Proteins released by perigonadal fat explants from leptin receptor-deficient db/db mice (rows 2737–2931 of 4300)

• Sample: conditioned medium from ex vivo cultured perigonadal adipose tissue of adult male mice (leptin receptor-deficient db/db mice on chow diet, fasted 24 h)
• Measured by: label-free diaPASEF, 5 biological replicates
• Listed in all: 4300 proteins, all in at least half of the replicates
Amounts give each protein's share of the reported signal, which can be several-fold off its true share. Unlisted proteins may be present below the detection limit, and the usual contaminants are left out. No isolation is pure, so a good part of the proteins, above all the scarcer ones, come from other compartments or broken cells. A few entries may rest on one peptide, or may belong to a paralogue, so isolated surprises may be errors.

• STAM-binding protein (Stambp) [Q9CQ26]: 26 ppm, annotated in: nucleus and membrane
• Ubiquitin-conjugating enzyme E2 G2 (Ube2g2) [P60605]: 26 ppm, annotated in: endoplasmic reticulum and lipid droplet
• Protein PRRC2C (Prrc2c) [Q3TLH4]: 26 ppm, annotated in: cytoplasm and stress granule
• Ras-related protein Rab-35 (Rab35) [Q6PHN9]: 26 ppm, annotated in: cell membrane and membrane
• Protein UXT (Uxt) [Q9WTZ0]: 26 ppm, annotated in: cytoplasm and nucleus
• Serine/threonine-protein kinase 10 (Stk10) [O55098]: 26 ppm, annotated in: cell membrane
• Breast cancer anti-estrogen resistance protein 1 (Bcar1) [Q61140]: 26 ppm, annotated in: cell junction and focal adhesion
• FH1/FH2 domain-containing protein 1 (Fhod1) [Q6P9Q4]: 26 ppm, annotated in: cytoplasm and cytosol
• Apolipoprotein C-IV (Apoc4) [Q61268]: 26 ppm, annotated in: secreted
• Arf-GAP domain and FG repeat-containing protein 2 (Agfg2) [Q80WC7]: 26 ppm
• Interferon-activable protein 204 (Ifi204) [P0DOV2]: 26 ppm, annotated in: nucleus and nucleolus
• Protein S100-B (S100b) [P50114]: 26 ppm, annotated in: cytoplasm and nucleus
• Golgi-associated kinase 1B (Gask1b) [Q3UPI1]: 26 ppm, annotated in: Golgi
• Charged multivesicular body protein 7 (Chmp7) [Q8R1T1]: 26 ppm, annotated in: cytoplasm and nucleus
• Integrin beta-1 (Itgb1) [P09055]: 25 ppm, annotated in: cell membrane and cell projection
• DCN1-like protein 2 (Dcun1d2) [Q8BZJ7]: 25 ppm, annotated in: cytoplasm and nucleus
• Amino acid transporter heavy chain SLC3A2 (Slc3a2) [P10852]: 25 ppm, annotated in: apical cell membrane and cell membrane
• Ribonuclease H2 subunit A (Rnaseh2a) [Q9CWY8]: 25 ppm, annotated in: nucleus
• Guanylate-binding protein 3 (Gbp3) [Q61107]: 25 ppm, annotated in: cytoplasm and perinuclear region
• Ras-related protein R-Ras2 (Rras2) [P62071]: 25 ppm, annotated in: cell membrane and Golgi
• Laminin subunit alpha-5 (Lama5) [Q61001]: 25 ppm, annotated in: secreted and extracellular space
• Translation initiation factor eIF2B subunit delta (Eif2b4) [Q61749]: 25 ppm, annotated in: cytoplasm and cytosol
• Hyaluronidase-1 (Hyal1) [Q91ZJ9]: 25 ppm, annotated in: secreted and lysosome
• Metalloproteinase inhibitor 1 (Timp1) [P12032]: 25 ppm, annotated in: secreted
• Protein FAM98B (Fam98b) [Q80VD1]: 25 ppm, annotated in: nucleus and cytoplasm
• Oxysterol-binding protein-related protein 1 (Osbpl1a) [Q91XL9]: 25 ppm, annotated in: late endosome
• SLIT-ROBO Rho GTPase-activating protein 2 (Srgap2) [Q91Z67]: 25 ppm, annotated in: cell membrane and cell projection
• Phosphoribosylformylglycinamidine synthase (Pfas) [Q5SUR0]: 25 ppm, annotated in: cytoplasm
• Acyl-coenzyme A diphosphatase NUDT19 (Nudt19) [P11930]: 25 ppm, annotated in: peroxisome
• Protein zyg-11 homolog B (Zyg11b) [Q3UFS0]: 25 ppm
• ATP-binding cassette sub-family E member 1 (Abce1) [P61222]: 25 ppm, annotated in: cytoplasm and mitochondrion
• Disintegrin and metalloproteinase domain-containing protein 15 (Adam15) [O88839]: 25 ppm, annotated in: endomembrane system and cell junction
• PDZ and LIM domain protein 7 (Pdlim7) [Q3TJD7]: 25 ppm, annotated in: cytoplasm and cytoskeleton
• Nuclear pore complex protein Nup93 (Nup93) [Q8BJ71]: 25 ppm, annotated in: nucleus and nuclear pore complex
• Caspase-9 (Casp9) [Q8C3Q9]: 25 ppm
• Engulfment and cell motility protein 2 (Elmo2) [Q8BHL5]: 25 ppm, annotated in: cytoplasm and cytosol
• Spermine synthase (Sms) [P97355]: 25 ppm
• Golgi apparatus protein 1 (Glg1) [Q61543]: 25 ppm, annotated in: cell membrane and Golgi
• Serine/threonine-protein kinase DCLK1 (Dclk1) [Q9JLM8]: 25 ppm
• Cation-independent mannose-6-phosphate receptor (Igf2r) [Q07113]: 25 ppm, annotated in: Golgi and endosome membrane
• Ephrin-B1 (Efnb1) [P52795]: 25 ppm, annotated in: cell membrane and membrane raft
• Tripeptidyl-peptidase 1 (Tpp1) [O89023]: 25 ppm, annotated in: lysosome and melanosome
• Dynein light chain Tctex-type 1 (Dynlt1) [P51807]: 25 ppm, annotated in: Golgi and cytoplasm
• Ankyrin repeat domain-containing protein SOWAHC (Sowahc) [Q8C0J6]: 25 ppm
• Serine/arginine-rich splicing factor 5 (Srsf5) [O35326]: 25 ppm, annotated in: nucleus
• PAT complex subunit CCDC47 (Ccdc47) [Q9D024]: 25 ppm, annotated in: endoplasmic reticulum and rough endoplasmic reticulum membrane
• Proteasome assembly chaperone 2 (Psmg2) [Q9EST4]: 25 ppm, annotated in: nucleus
• PC4 and SFRS1-interacting protein (Psip1) [Q99JF8]: 25 ppm, annotated in: nucleus
• 1-phosphatidylinositol 4,5-bisphosphate phosphodiesterase gamma-1 (Plcg1) [Q62077]: 25 ppm, annotated in: cell projection and lamellipodium
• KIF-binding protein (Kifbp) [Q6ZPU9]: 24 ppm, annotated in: cytoplasm and cytoskeleton
• Alpha-synuclein (Snca) [O55042]: 24 ppm, annotated in: cytoplasm and membrane
• ADP-ribosylation factor 4 (Arf4) [P61750]: 24 ppm, annotated in: Golgi and membrane
• Geranylgeranyl transferase type-2 subunit beta (Rabggtb) [P53612]: 24 ppm
• Zinc phosphodiesterase ELAC protein 2 (Elac2) [Q80Y81]: 24 ppm, annotated in: mitochondrion and nucleus
• High mobility group protein HMG-I/HMG-Y (Hmga1) [P17095]: 24 ppm, annotated in: nucleus and chromosome
• Engulfment and cell motility protein 1 (Elmo1) [Q8BPU7]: 24 ppm, annotated in: cytoplasm and cell membrane
• Thymidylate kinase (Dtymk) [P97930]: 24 ppm
• Major urinary protein 2 (Mup2) [P11589]: 24 ppm, annotated in: secreted
• Caspase-7 (Casp7) [P97864]: 24 ppm, annotated in: cytoplasm and cytosol
• Transcription elongation regulator 1 (Tcerg1) [Q8CGF7]: 24 ppm, annotated in: nucleus
• UMP-CMP kinase 2, mitochondrial (Cmpk2) [Q3U5Q7]: 24 ppm, annotated in: mitochondrion
• Ataxin-7-like protein 3B (Atxn7l3b) [Q3UD01]: 24 ppm, annotated in: cytoplasm
• Required for excision 1-B domain-containing protein (Rex1bd) [Q9CYZ6]: 24 ppm
• Glycosylated lysosomal membrane protein (Glmp) [Q9JHJ3]: 24 ppm, annotated in: lysosome
• Oxysterol-binding protein-related protein 8 (Osbpl8) [B9EJ86]: 24 ppm, annotated in: endoplasmic reticulum and nucleus
• Serine/threonine-protein phosphatase 2A 56 kDa regulatory subunit epsilon isoform (Ppp2r5e) [Q61151]: 24 ppm, annotated in: cytoplasm
• E3 UFM1-protein ligase 1 (Ufl1) [Q8CCJ3]: 24 ppm, annotated in: endoplasmic reticulum and cytoplasm
• Dehydrogenase/reductase SDR family member 4 (Dhrs4) [Q99LB2]: 24 ppm, annotated in: peroxisome
• Neudesin (Nenf) [Q9CQ45]: 24 ppm, annotated in: secreted and extracellular space
• Cytochrome c oxidase assembly protein COX19 (Cox19) [Q8K0C8]: 24 ppm, annotated in: cytoplasm and cytosol
• Actin-related protein 2/3 complex subunit 1A (Arpc1a) [Q9R0Q6]: 24 ppm, annotated in: cytoplasm and cytoskeleton
• Phosphatidylinositol-3-phosphatase SAC1 (Sacm1l) [Q9EP69]: 24 ppm, annotated in: endoplasmic reticulum and Golgi
• Zinc-regulated GTPase metalloprotein activator 1 (Zng1) [Q8VEH6]: 24 ppm, annotated in: nucleus
• RING finger protein 11 (Rnf11) [Q9QYK7]: 24 ppm, annotated in: early endosome and recycling endosome
• Progranulin (Grn) [P28798]: 24 ppm, annotated in: secreted and lysosome
• Collagen alpha-1(XIV) chain (Col14a1) [Q80X19]: 24 ppm, annotated in: secreted and extracellular space
• Developmentally-regulated GTP-binding protein 1 (Drg1) [P32233]: 24 ppm, annotated in: nucleus and cytoplasm
• Peroxisomal targeting signal 1 receptor (Pex5) [O09012]: 24 ppm, annotated in: cytoplasm and cytosol
• Vam6/Vps39-like protein (Vps39) [Q8R5L3]: 24 ppm, annotated in: cytoplasm and lysosome
• E3 ubiquitin-protein ligase HECTD1 (Hectd1) [Q69ZR2]: 24 ppm
• Ubiquitin thioesterase otulin (Otulin) [Q3UCV8]: 24 ppm, annotated in: cytoplasm
• Exosome complex component MTR3 (Exosc6) [Q8BTW3]: 24 ppm, annotated in: cytoplasm and nucleus
• N-myc-interactor (Nmi) [O35309]: 24 ppm, annotated in: cytoplasm and nucleus
• Ubiquitin carboxyl-terminal hydrolase 10 (Usp10) [P52479]: 24 ppm, annotated in: cytoplasm and nucleus
• Phosphatidylinositol-glycan-specific phospholipase D (Gpld1) [O70362]: 24 ppm, annotated in: secreted
• LEM domain-containing protein 2 (Lemd2) [Q6DVA0]: 24 ppm, annotated in: nucleus and cytoplasm
• Maspardin (Spg21) [Q9CQC8]: 24 ppm, annotated in: cytoplasm
• Myeloid differentiation primary response protein MyD88 (Myd88) [P22366]: 24 ppm, annotated in: cytoplasm and nucleus
• AMSH-like protease (Stambpl1) [Q76N33]: 24 ppm
• AN1-type zinc finger protein 6 (Zfand6) [Q9DCH6]: 24 ppm, annotated in: cytoplasm
• Large ribosomal subunit protein eL43 (Rpl37a) [P61514]: 24 ppm, annotated in: cytoplasm
• tRNA (adenine(58)-N(1))-methyltransferase non-catalytic subunit TRM6 (Trmt6) [Q8CE96]: 24 ppm, annotated in: nucleus
• Nicotinate phosphoribosyltransferase (Naprt) [Q8CC86]: 24 ppm, annotated in: cytoplasm and cytosol
• Leucine zipper protein 1 (Luzp1) [Q8R4U7]: 24 ppm, annotated in: cytoplasm and cytoskeleton
• Ras-related protein Rab-34 (Rab34) [Q64008]: 24 ppm, annotated in: cytoplasm and Golgi
• SH3 domain-binding protein 5-like (Sh3bp5l) [Q99LH9]: 24 ppm
• Stromal cell-derived factor 2-like protein 1 (Sdf2l1) [Q9ESP1]: 24 ppm, annotated in: endoplasmic reticulum
• Rab proteins geranylgeranyltransferase component A 1 (Chm) [Q9QXG2]: 24 ppm, annotated in: cytoplasm and cytosol
• Chromodomain-helicase-DNA-binding protein 4 (Chd4) [Q6PDQ2]: 24 ppm, annotated in: nucleus and cytoplasm
• Leucine-rich melanocyte differentiation-associated protein (Lrmda) [Q9D9B4]: 24 ppm
• Tetratricopeptide repeat protein 39B (Ttc39b) [Q8BYY4]: 24 ppm
• Scaffold attachment factor B2 (Safb2) [Q80YR5]: 24 ppm, annotated in: cytoplasm and nucleus
• Signal recognition particle subunit SRP68 (Srp68) [Q8BMA6]: 24 ppm, annotated in: cytoplasm and nucleus
• Chloride intracellular channel protein 5 (Clic5) [Q8BXK9]: 23 ppm, annotated in: Golgi and cytoplasm
• DAZ-associated protein 1 (Dazap1) [Q9JII5]: 23 ppm, annotated in: cytoplasm and nucleus
• Drebrin (Dbn1) [Q9QXS6]: 23 ppm, annotated in: cytoplasm and cell projection
• Ubiquitin carboxyl-terminal hydrolase 25 (Usp25) [P57080]: 23 ppm, annotated in: cytoplasm and nucleus
• (E3-independent) E2 ubiquitin-conjugating enzyme UBE2O (Ube2o) [Q6ZPJ3]: 23 ppm, annotated in: cytoplasm and nucleus
• DNA fragmentation factor subunit alpha (Dffa) [O54786]: 23 ppm, annotated in: cytoplasm
• Heterochromatin protein 1-binding protein 3 (Hp1bp3) [Q3TEA8]: 23 ppm, annotated in: nucleus and chromosome
• Ketohexokinase (Khk) [P97328]: 23 ppm
• CD99 antigen-like protein 2 (Cd99l2) [Q8BIF0]: 23 ppm, annotated in: cell membrane and cell junction
• Protein RCC2 (Rcc2) [Q8BK67]: 23 ppm, annotated in: nucleus and nucleolus
• Putative glutathione-specific gamma-glutamylcyclotransferase 2 (Chac2) [Q9CQG1]: 23 ppm, annotated in: cytoplasm and cytosol
• Histone H1.4 (H1-4) [P43274]: 23 ppm, annotated in: nucleus and chromosome
• C-type lectin domain family 10 member A (Clec10a) [P49300]: 23 ppm, annotated in: membrane
• A disintegrin and metalloproteinase with thrombospondin motifs 2 (Adamts2) [Q8C9W3]: 23 ppm, annotated in: secreted and extracellular space
• Spliceosome-associated protein CWC27 homolog (Cwc27) [Q3TKY6]: 23 ppm, annotated in: nucleus
• 5-phosphohydroxy-L-lysine phospho-lyase (Phykpl) [Q8R1K4]: 23 ppm, annotated in: mitochondrion
• Out at first protein homolog (Oaf) [Q8QZR4]: 23 ppm
• Ribokinase (Rbks) [Q8R1Q9]: 23 ppm, annotated in: cytoplasm and nucleus
• Transmembrane protein 33 (Tmem33) [Q9CR67]: 23 ppm, annotated in: endoplasmic reticulum and melanosome
• Serine/threonine-protein kinase N2 (Pkn2) [Q8BWW9]: 23 ppm, annotated in: cytoplasm and nucleus
• Histone H2A.Z (H2az1/H2az2) [P0C0S6]: 23 ppm, annotated in: nucleus and chromosome
• Signal transducer and activator of transcription 5A (Stat5a) [P42230]: 23 ppm, annotated in: cytoplasm and nucleus
• Immunoglobulin heavy variable 1-84 (Ighv1-84) [P06327]: 23 ppm
• 1-acyl-sn-glycerol-3-phosphate acyltransferase gamma (Agpat3) [Q9D517]: 23 ppm, annotated in: endoplasmic reticulum and nucleus
• AP2-associated protein kinase 1 (Aak1) [Q3UHJ0]: 23 ppm, annotated in: cell membrane and membrane
• Dual specificity mitogen-activated protein kinase kinase 4 (Map2k4) [P47809]: 23 ppm, annotated in: cytoplasm and nucleus
• Trifunctional enzyme subunit alpha, mitochondrial (Hadha) [Q8BMS1]: 23 ppm, annotated in: mitochondrion
• Protein phosphatase 1 regulatory subunit 21 (Ppp1r21) [Q3TDD9]: 23 ppm, annotated in: early endosome
• Liprin-beta-1 (Ppfibp1) [Q8C8U0]: 23 ppm, annotated in: cytoplasm and cell cortex
• Translation initiation factor eIF2B subunit epsilon (Eif2b5) [Q8CHW4]: 23 ppm, annotated in: cytoplasm and cytosol
• Fructose-1,6-bisphosphatase isozyme 2 (Fbp2) [P70695]: 23 ppm, annotated in: cell junction and cytoplasm
• Vesicle-associated membrane protein 7 (Vamp7) [P70280]: 23 ppm, annotated in: cytoplasmic vesicle and secretory vesicle membrane
• ATP-binding cassette sub-family C member 3 (Abcc3) [B2RX12]: 23 ppm, annotated in: basolateral cell membrane and basal cell membrane
• Tudor-interacting repair regulator protein (Nudt16l1) [Q8VHN8]: 23 ppm, annotated in: nucleus
• Vacuolar protein sorting-associated protein 16 homolog (Vps16) [Q920Q4]: 23 ppm, annotated in: late endosome membrane and lysosome
• Tumor susceptibility gene 101 protein (Tsg101) [Q61187]: 23 ppm, annotated in: cytoplasm and early endosome membrane
• PDZ domain-containing protein 8 (Pdzd8) [B9EJ80]: 23 ppm, annotated in: endoplasmic reticulum
• Liprin-beta-2 (Ppfibp2) [O35711]: 23 ppm
• Flap endonuclease 1 (Fen1) [P39749]: 23 ppm, annotated in: nucleus and nucleolus
• E3 SUMO-protein ligase RanBP2 (Ranbp2) [Q9ERU9]: 23 ppm, annotated in: nucleus and nuclear pore complex
• Extended synaptotagmin-2 (Esyt2) [Q3TZZ7]: 23 ppm, annotated in: cell membrane and endoplasmic reticulum
• Oxygen-dependent coproporphyrinogen-III oxidase, mitochondrial (Cpox) [P36552]: 23 ppm, annotated in: mitochondrion
• Glycerol-3-phosphate acyltransferase 3 (Gpat3) [Q8C0N2]: 23 ppm, annotated in: endoplasmic reticulum
• Kinesin-like protein KIF13A (Kif13a) [Q9EQW7]: 23 ppm, annotated in: Golgi and cytoplasm
• Coiled-coil domain-containing protein 80 (Ccdc80) [Q8R2G6]: 23 ppm, annotated in: secreted and extracellular space
• Complement component C8 alpha chain (C8a) [Q8K182]: 23 ppm, annotated in: secreted and target cell membrane
• Beta-1,3-N-acetylglucosaminyltransferase lunatic fringe (Lfng) [O09010]: 23 ppm, annotated in: Golgi
• RNA-binding protein FXR1 (Fxr1) [Q61584]: 23 ppm, annotated in: cytoplasm and cytoplasmic ribonucleoprotein granule
• WD repeat-containing protein 13 (Wdr13) [Q91V09]: 23 ppm, annotated in: nucleus
• Exocyst complex component 8 (Exoc8) [Q6PGF7]: 22 ppm, annotated in: cytoplasm and perinuclear region
• Macrophage colony-stimulating factor 1 (Csf1) [P07141]: 22 ppm, annotated in: cell membrane and secreted
• Carboxy-terminal domain RNA polymerase II polypeptide A small phosphatase 1 (Ctdsp1) [P58466]: 22 ppm, annotated in: nucleus
• Vacuolar protein sorting-associated protein 26C (Vps26c) [O35075]: 22 ppm, annotated in: endosome
• Phosphomannomutase 1 (Pmm1) [O35621]: 22 ppm, annotated in: cytoplasm
• Persulfide dioxygenase ETHE1, mitochondrial (Ethe1) [Q9DCM0]: 22 ppm, annotated in: cytoplasm and nucleus
• Huntingtin (Htt) [P42859]: 22 ppm, annotated in: cytoplasm and nucleus
• Cytospin-B (Specc1) [Q5SXY1]: 22 ppm, annotated in: nucleus and membrane
• LIM domain-binding protein 3 (Ldb3) [Q9JKS4]: 22 ppm, annotated in: cytoplasm and perinuclear region
• Host cell factor 1 (Hcfc1) [Q61191]: 22 ppm, annotated in: nucleus and cytoplasm
• F-box-like/WD repeat-containing protein TBL1X (Tbl1x) [Q9QXE7]: 22 ppm, annotated in: nucleus
• Acyl-CoA-binding domain-containing protein 6 (Acbd6) [Q9D061]: 22 ppm, annotated in: cytoplasm and nucleus
• RNA-binding motif, single-stranded-interacting protein 1 (Rbms1) [Q91W59]: 22 ppm, annotated in: nucleus
• TBC1 domain family member 23 (Tbc1d23) [Q8K0F1]: 22 ppm, annotated in: Golgi and cytoplasmic vesicle
• Mitotic spindle assembly checkpoint protein MAD2A (Mad2l1) [Q9Z1B5]: 22 ppm, annotated in: nucleus and chromosome
• Importin subunit alpha-1 (Kpna2) [P52293]: 22 ppm, annotated in: cytoplasm and nucleus
• (Lyso)-N-acylphosphatidylethanolamine lipase (Abhd4) [Q8VD66]: 22 ppm
• Pre-mRNA-processing factor 19 (Prpf19) [Q99KP6]: 22 ppm, annotated in: nucleus and nucleoplasm
• Protein HEG homolog 1 (Heg1) [E9Q7X6]: 22 ppm, annotated in: cell membrane and cell junction
• mRNA turnover protein 4 homolog (Mrto4) [Q9D0I8]: 22 ppm, annotated in: nucleus and nucleolus
• Rab5 GDP/GTP exchange factor (Rabgef1) [Q9JM13]: 22 ppm, annotated in: cytoplasm and early endosome
• Eukaryotic initiation factor 4A-III (Eif4a3) [Q91VC3]: 22 ppm, annotated in: nucleus and cytoplasm
• Transmembrane protein 120B (Tmem120b) [Q3TA38]: 22 ppm, annotated in: nucleus
• E3 ubiquitin-protein ligase TRIP12 (Trip12) [G5E870]: 22 ppm, annotated in: nucleus and nucleoplasm
• Exocyst complex component 1 (Exoc1) [Q8R3S6]: 22 ppm, annotated in: midbody and midbody ring
• Importin-4 (Ipo4) [Q8VI75]: 22 ppm, annotated in: cytoplasm and nucleus
• U1 small nuclear ribonucleoprotein 70 kDa (Snrnp70) [Q62376]: 22 ppm, annotated in: nucleus and nucleoplasm
• YTH domain-containing family protein 3 (Ythdf3) [Q8BYK6]: 22 ppm, annotated in: cytoplasm and cytosol
• Nuclear receptor-binding protein 2 (Nrbp2) [Q91V36]: 22 ppm, annotated in: cytoplasm
• LINE-1 retrotransposable element ORF1 protein (Lire1) [P11260]: 22 ppm, annotated in: nucleus and nucleolus
• Microfibrillar-associated protein 1A (Mfap1a/Mfap1b) [C0HKD8]: 22 ppm, annotated in: nucleus
• Disintegrin and metalloproteinase domain-containing protein 9 (Adam9) [Q61072]: 22 ppm, annotated in: cell membrane
• NADH dehydrogenase [ubiquinone] iron-sulfur protein 5 (Ndufs5) [Q99LY9]: 22 ppm, annotated in: mitochondrion
• DENN domain-containing protein 4C (Dennd4c) [A6H8H2]: 22 ppm, annotated in: cytoplasmic vesicle membrane and cell membrane
• ADP/ATP translocase 2 (Slc25a5) [P51881]: 22 ppm, annotated in: mitochondrion and membrane
• 17S U2 SnRNP complex component HTATSF1 (Htatsf1) [Q8BGC0]: 22 ppm, annotated in: nucleus and chromosome
• Methyltransferase HEMK2 (Hemk2) [Q6SKR2]: 22 ppm, annotated in: nucleus
• Cytosolic iron-sulfur assembly component 3 (Ciao3) [Q7TMW6]: 22 ppm
• Serine/threonine-protein kinase TAO3 (Taok3) [Q8BYC6]: 22 ppm, annotated in: cytoplasm and cell membrane
• Probable ATP-dependent RNA helicase DDX46 (Ddx46) [Q569Z5]: 22 ppm, annotated in: nucleus and cajal body
• Brefeldin A-inhibited guanine nucleotide-exchange protein 2 (Arfgef2) [A2A5R2]: 22 ppm, annotated in: cytoplasm and membrane
• Platelet-activating factor acetylhydrolase IB subunit alpha1 (Pafah1b3) [Q61205]: 22 ppm, annotated in: cytoplasm
• Serine hydroxymethyltransferase, mitochondrial (Shmt2) [Q9CZN7]: 22 ppm, annotated in: mitochondrion and cytoplasm